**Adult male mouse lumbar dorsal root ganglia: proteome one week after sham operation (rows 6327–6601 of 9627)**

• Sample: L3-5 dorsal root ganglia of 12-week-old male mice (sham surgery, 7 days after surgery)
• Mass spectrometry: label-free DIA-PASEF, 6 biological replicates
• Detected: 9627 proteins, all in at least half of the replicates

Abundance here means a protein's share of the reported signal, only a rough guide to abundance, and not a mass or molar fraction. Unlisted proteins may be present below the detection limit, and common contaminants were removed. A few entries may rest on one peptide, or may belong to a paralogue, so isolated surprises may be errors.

| rank | gene name | accession | abundance (ppm) |
| --- | --- | --- | --- |
| 6327 | Wwc2 | Q6NXJ0 | 15 |
| 6328 | Nrn1 | Q8CFV4 | 15 |
| 6329 | Kcnd1 | Q03719 | 15 |
| 6330 | Kcnj13 | P86046 | 15 |
| 6331 | Gramd4 | Q8CB44 | 15 |
| 6332 | Ift80 | Q8K057 | 15 |
| 6333 | Vnn1 | Q9Z0K8 | 15 |
| 6334 | Plxna4 | Q80UG2 | 15 |
| 6335 | Usp38 | Q8BW70 | 15 |
| 6336 | Plscr2 | Q9DCW2 | 15 |
| 6337 | Tspan9 | Q8BJU2 | 15 |
| 6338 | L2hgdh | Q91YP0 | 15 |
| 6339 | Atg2a | Q6P4T0 | 15 |
| 6340 | Prkaa2 | Q8BRK8 | 15 |
| 6341 | Cdc40 | Q9DC48 | 15 |
| 6342 | Tsen15 | Q8R3W5 | 15 |
| 6343 | Isy1 | Q69ZQ2 | 15 |
| 6344 | Ubtd1/Ubtd2 | Q91WB7 | 15 |
| 6345 | Cachd1 | Q6PDJ1 | 15 |
| 6346 | Igsf3 | Q6ZQA6 | 15 |
| 6347 | Cdk16/Cdk17/Cdk18 | Q04735 | 15 |
| 6348 | Fhod1 | Q6P9Q4 | 15 |
| 6349 | Zftraf1 | P0DW87 | 15 |
| 6350 | Arhgef19 | Q8BWA8 | 15 |
| 6351 | Nme8 | Q715T0 | 15 |
| 6352 | Nrxn1 | Nrxn1 | 15 |
| 6353 | Slc9a7 | Q8BLV3 | 15 |
| 6354 | Serpina10 | Q8R121 | 15 |
| 6355 | Pop4 | Q9CR08 | 15 |
| 6356 | Znf532 | Q6NXK2 | 15 |
| 6357 | Trrap | Q80YV3 | 15 |
| 6358 | Acss3 | Q14DH7 | 15 |
| 6359 | Zc3hc1 | Q80YV2 | 15 |
| 6360 | Vit | Q8VHI5 | 15 |
| 6361 | Cstf2t | Q8C7E9 | 15 |
| 6362 | Zfand1 | Q8BFR6 | 15 |
| 6363 | Bccip | Q9CWI3 | 15 |
| 6364 | Itfg2 | Q91WI7 | 15 |
| 6365 | Sat2 | Q6P8J2 | 15 |
| 6366 | Map4k2 | Q61161 | 15 |
| 6367 | Terf2ip | Q91VL8 | 15 |
| 6368 | Ap5z1 | Q3U829 | 15 |
| 6369 | Wbp4 | Q61048 | 15 |
| 6370 | Epb41l4a | P52963 | 15 |
| 6371 | Cln5 | Q3UMW8 | 15 |
| 6372 | Tom1l1 | Q923U0 | 15 |
| 6373 | Pld4 | Q8BG07 | 15 |
| 6374 | Smtnl2 | Q8CI12 | 15 |
| 6375 | Tmem167a | Q9CR64 | 15 |
| 6376 | Cib1 | Q9Z0F4 | 15 |
| 6377 | Znf598 | Q80YR4 | 15 |
| 6378 | Nlgn2/Nlgn3/Nlgn4l | Q69ZK9 | 15 |
| 6379 | Stk32c | Q8QZV4 | 15 |
| 6380 | Spock1 | Q62288 | 15 |
| 6381 | Prmt7 | Q922X9 | 15 |
| 6382 | Dnajc27 | Q8CFP6 | 15 |
| 6383 | Lrrtm1 | Q8K377 | 15 |
| 6384 | Arhgef16 | Q3U5C8 | 15 |
| 6385 | Fbxo42 | Q6PDJ6 | 15 |
| 6386 | Prmt2 | Q9R144 | 15 |
| 6387 | Dnaaf5 | B9EJR8 | 15 |
| 6388 | Nme7 | Q9QXL8 | 15 |
| 6389 | Dcun1d4 | Q8CCA0 | 15 |
| 6390 | Bmpr2 | O35607 | 15 |
| 6391 | Polr2i | P60898 | 15 |
| 6392 | Elapor1 | A2AFS3 | 15 |
| 6393 | Dolpp1 | Q9JMF7 | 15 |
| 6394 | Slco3a1 | Q8R3L5 | 15 |
| 6395 | Fam171a2 | A2A699 | 15 |
| 6396 | Mrgprf | Q8VCJ6 | 15 |
| 6397 | Mfge8 | P21956 | 15 |
| 6398 | Ptrhd1 | D3Z4S3 | 15 |
| 6399 | Hps1 | O08983 | 15 |
| 6400 | Ttc17 | E9PVB5 | 15 |
| 6401 | Pxk | Q8BX57 | 15 |
| 6402 | Cpeb1 | P70166 | 15 |
| 6403 | Ctdspl2 | Q8BG15 | 15 |
| 6404 | Rrm1 | P07742 | 15 |
| 6405 | Bcl2l2 | P70345 | 15 |
| 6406 | H2-Eb1 | H2-Eb1 | 15 |
| 6407 | Bad | Q61337 | 15 |
| 6408 | Rragb | Q6NTA4 | 15 |
| 6409 | Epg5 | Q80TA9 | 15 |
| 6410 | Dmac1 | Q9CQ00 | 15 |
| 6411 | Polr3b | P59470 | 15 |
| 6412 | Dph5 | Q9CWQ0 | 15 |
| 6413 | Telo2 | Q9DC40 | 15 |
| 6414 | Sanbr | Q68FF0 | 15 |
| 6415 | Thrsp | Q62264 | 15 |
| 6416 | Sipa1 | P46062 | 15 |
| 6417 | Slc24a2 | Q8BUN9 | 15 |
| 6418 | Nrbf2 | Q8VCQ3 | 15 |
| 6419 | Bahcc1 | Q3UHR0 | 15 |
| 6420 | Romo1 | P60603 | 15 |
| 6421 | Mrgpre | Q91ZB7 | 15 |
| 6422 | Celf3/Celf6 | Q8CIN6 | 15 |
| 6423 | Ccnt2 | Q7TQK0 | 15 |
| 6424 | Rps6kb2 | Q9Z1M4 | 15 |
| 6425 | Foxj3 | Q8BUR3 | 15 |
| 6426 | Tmem260 | Q8BMD6 | 15 |
| 6427 | Limd2 | Q8BGB5 | 15 |
| 6428 | Slc66a3 | Q8C6U2 | 15 |
| 6429 | Olfml2a | Q8BHP7 | 15 |
| 6430 | Setx | A2AKX3 | 15 |
| 6431 | Abl2 | Q4JIM5 | 15 |
| 6432 | Rbm42 | Q91V81 | 15 |
| 6433 | Pisd | Q8BSF4 | 14 |
| 6434 | Eef2k | O08796 | 14 |
| 6435 | Kat7 | Q5SVQ0 | 14 |
| 6436 | Tcaf2 | Q921K8 | 14 |
| 6437 | Trip4 | Q9QXN3 | 14 |
| 6438 | Mob3b | Q8VE04 | 14 |
| 6439 | Pid1 | Q3UBG2 | 14 |
| 6440 | Slc39a6 | Q8C145 | 14 |
| 6441 | Arhgap23 | Q69ZH9 | 14 |
| 6442 | Kank3 | Q9Z1P7 | 14 |
| 6443 | Tprkb | Q8QZZ7 | 14 |
| 6444 | Gnl3 | Q8CI11 | 14 |
| 6445 | Cyp1b1 | Q64429 | 14 |
| 6446 | Eps8 | Q08509 | 14 |
| 6447 | Nup188 | Q6ZQH8 | 14 |
| 6448 | Nol6 | Q8R5K4 | 14 |
| 6449 | Usf1 | Q61069 | 14 |
| 6450 | Brix1 | Q9DCA5 | 14 |
| 6451 | Commd8 | Q9CZG3 | 14 |
| 6452 | Meak7 | Q8K0P3 | 14 |
| 6453 | Mettl3 | Q8C3P7 | 14 |
| 6454 | Prom1 | O54990 | 14 |
| 6455 | Ntaq1 | Q80WB5 | 14 |
| 6456 | Sipa1l2 | Q80TE4 | 14 |
| 6457 | Cd36 | Q08857 | 14 |
| 6458 | Dipk2a | Q3USZ8 | 14 |
| 6459 | Rrm2/Rrm2b | P11157 | 14 |
| 6460 | Tmem68 | Q9D850 | 14 |
| 6461 | Ighv3-6 | P18531 | 14 |
| 6462 | Iqsec2 | Q5DU25 | 14 |
| 6463 | Rabepk | Q8VCH5 | 14 |
| 6464 | Lynx1 | P0DP60 | 14 |
| 6465 | Gpatch8 | A2A6A1 | 14 |
| 6466 | Mtrf1 | Q8K126 | 14 |
| 6467 | Cyba | Q61462 | 14 |
| 6468 | Hk2 | O08528 | 14 |
| 6469 | Pbx3 | O35317 | 14 |
| 6470 | Eva1b | Q8K2Y3 | 14 |
| 6471 | Rex1bd | Q9CYZ6 | 14 |
| 6472 | Cchcr1 | Q8K2I2 | 14 |
| 6473 | Tor4a | Q8BH02 | 14 |
| 6474 | Wapl | Q65Z40 | 14 |
| 6475 | Fig4 | Q91WF7 | 14 |
| 6476 | Casd1 | Q7TN73 | 14 |
| 6477 | Ankrd13c | Q3UX43 | 14 |
| 6478 | Ints9 | Q8K114 | 14 |
| 6479 | Fez2 | Q6TYB5 | 14 |
| 6480 | Klhl26 | Q8BGY4 | 14 |
| 6481 | Nopchap1 | Q9CX66 | 14 |
| 6482 | Fut11 | Q8BHC9 | 14 |
| 6483 | Acap1/Acap2 | Q8K2H4 | 14 |
| 6484 | Stk16 | O88697 | 14 |
| 6485 | Pycard | Q9EPB4 | 14 |
| 6486 | Exosc4 | Q921I9 | 14 |
| 6487 | Ift122 | Q6NWV3 | 14 |
| 6488 | Engase | Q8BX80 | 14 |
| 6489 | Scn3b | Q8BHK2 | 14 |
| 6490 | Dgcr8 | Q9EQM6 | 14 |
| 6491 | Men1 | O88559 | 14 |
| 6492 | Cox20 | Q9D7J4 | 14 |
| 6493 | Grk5 | Q8VEB1 | 14 |
| 6494 | Mapk8ip2 | Q9ERE9 | 14 |
| 6495 | Lmbr1 | Q9JIT0 | 14 |
| 6496 | Dnajc21 | E9Q8D0 | 14 |
| 6497 | Fam185a | Q7TPD2 | 14 |
| 6498 | Smpd3 | Q9JJY3 | 14 |
| 6499 | Yy1 | Q00899 | 14 |
| 6500 | Smpdl3b | P58242 | 14 |
| 6501 | Me3 | Q8BMF3 | 14 |
| 6502 | Bet1l | O35153 | 14 |
| 6503 | Csnk1g3 | Q8C4X2 | 14 |
| 6504 | Rps6ka6 | Q7TPS0 | 14 |
| 6505 | Tmem231 | Q3U284 | 14 |
| 6506 | Kcnma1 | Q08460 | 14 |
| 6507 | Dennd4c | A6H8H2 | 14 |
| 6508 | Zfand2b | Q91X58 | 14 |
| 6509 | Ddx24 | Q9ESV0 | 14 |
| 6510 | Ubtd2 | Q6PGH0 | 14 |
| 6511 | Sfxn4 | Q925N1 | 14 |
| 6512 | Bin3 | Q9JI08 | 14 |
| 6513 | Trappc14 | Q3UTZ3 | 14 |
| 6514 | Jph1 | Q9ET80 | 14 |
| 6515 | Cttnbp2 | B9EJA2 | 14 |
| 6516 | Sowahc | Q8C0J6 | 14 |
| 6517 | Stoml1 | Q8CI66 | 14 |
| 6518 | Ttc39a | A2ACP1 | 14 |
| 6519 | Armh4 | Q8BT18 | 14 |
| 6520 | Sipa1l3 | G3X9J0 | 14 |
| 6521 | Ciao3 | Q7TMW6 | 14 |
| 6522 | Kcnmb1 | Q8CAE3 | 14 |
| 6523 | Zcchc24 | B2RVL6 | 14 |
| 6524 | Npnt | Q91V88 | 14 |
| 6525 | Spp1 | P10923 | 14 |
| 6526 | Bcar1 | Q61140 | 14 |
| 6527 | Ppie | Q9QZH3 | 14 |
| 6528 | Spire2 | Q8K1S6 | 14 |
| 6529 | Tpst1 | O70281 | 14 |
| 6530 | Ptpn2 | Q06180 | 14 |
| 6531 | Cadps2 | Q8BYR5 | 14 |
| 6532 | Med27 | Q9DB40 | 14 |
| 6533 | Golm1 | Q91XA2 | 14 |
| 6534 | Brd2 | Q7JJ13 | 14 |
| 6535 | Fbxo45 | Q8K3B1 | 14 |
| 6536 | Dennd6a | Q8BH65 | 14 |
| 6537 | Tbc1d8b | A3KGB4 | 14 |
| 6538 | Srl | Q7TQ48 | 14 |
| 6539 | Il10rb | Q61190 | 14 |
| 6540 | R3hcc1 | Q8BSI6 | 14 |
| 6541 | Camk4 | P08414 | 14 |
| 6542 | Pias1/Pias2 | O88907 | 14 |
| 6543 | Zdhhc8 | Q5Y5T5 | 14 |
| 6544 | Znf800 | Q0VEE6 | 14 |
| 6545 | Bcl7c | O08664 | 14 |
| 6546 | Kit | P05532 | 14 |
| 6547 | Mpp7 | Q8BVD5 | 14 |
| 6548 | Brms1l | Q3U1T3 | 14 |
| 6549 | Rbfox2 | Q8BP71 | 14 |
| 6550 | Kif19 | Q99PT9 | 14 |
| 6551 | Cyld | Q80TQ2 | 14 |
| 6552 | Cyb5r2 | Q3KNK3 | 14 |
| 6553 | Fggy | A2AJL3 | 14 |
| 6554 | Utp15 | Q8C7V3 | 14 |
| 6555 | Dapk2 | Q8VDF3 | 14 |
| 6556 | Trir | Q9D735 | 14 |
| 6557 | Wls | Q6DID7 | 14 |
| 6558 | Morf4l1 | P60762 | 14 |
| 6559 | Ifngr1 | P15261 | 14 |
| 6560 | Gpr108 | Q91WD0 | 14 |
| 6561 | Lca5 | Q80ST9 | 14 |
| 6562 | Dnajc17 | Q91WT4 | 14 |
| 6563 | Alg12 | Q8VDB2 | 14 |
| 6564 | Tep1 | P97499 | 14 |
| 6565 | Rexo4 | Q6PAQ4 | 14 |
| 6566 | Rc3h2 | P0C090 | 14 |
| 6567 | Rnf2 | Q9CQJ4 | 14 |
| 6568 | Trim21 | Q62191 | 14 |
| 6569 | Rsrc2 | A2RTL5 | 14 |
| 6570 | Stard3 | Q61542 | 14 |
| 6571 | Cpne5/Cpne8/Cpne9 | Q8JZW4 | 14 |
| 6572 | Trafd1 | Q3UDK1 | 14 |
| 6573 | Tubgcp6 | G5E8P0 | 14 |
| 6574 | Ube2j2 | Q6P073 | 14 |
| 6575 | Scn2a/Scn3a/Scn9a | B1AWN6 | 14 |
| 6576 | Shisa4 | Q8CA71 | 14 |
| 6577 | Phip | Q8VDD9 | 14 |
| 6578 | Aph1a | Q8BVF7 | 14 |
| 6579 | Hfe | P70387 | 14 |
| 6580 | Exosc7 | Q9D0M0 | 14 |
| 6581 | Slc39a10 | Q6P5F6 | 14 |
| 6582 | Ppp4r4 | Q8C0Y0 | 14 |
| 6583 | Nostrin | Q6WKZ7 | 14 |
| 6584 | Anapc7 | Q9WVM3 | 14 |
| 6585 | Slfn5 | Q8CBA2 | 14 |
| 6586 | Tmbim6 | Q9D2C7 | 14 |
| 6587 | Snx30 | Q8CE50 | 14 |
| 6588 | Arhgap18 | Q8K0Q5 | 14 |
| 6589 | Pkhd1l1 | Q80ZA4 | 14 |
| 6590 | Polr2k | Q63871 | 14 |
| 6591 | Pogz | Q8BZH4 | 14 |
| 6592 | Polk | Q9QUG2 | 14 |
| 6593 | Paxx | Q8K0Y7 | 14 |
| 6594 | Arih2 | Q9Z1K6 | 14 |
| 6595 | Znf280d | Q68FE8 | 14 |
| 6596 | Coil | Q5SU73 | 14 |
| 6597 | Exosc5 | Q9CRA8 | 14 |
| 6598 | Dhx32 | Q8BZS9 | 14 |
| 6599 | D17h6s53e | Q9Z1R4 | 14 |
| 6600 | Nicn1 | Q9CQM0 | 14 |
| 6601 | Slc15a4 | Q91W98 | 14 |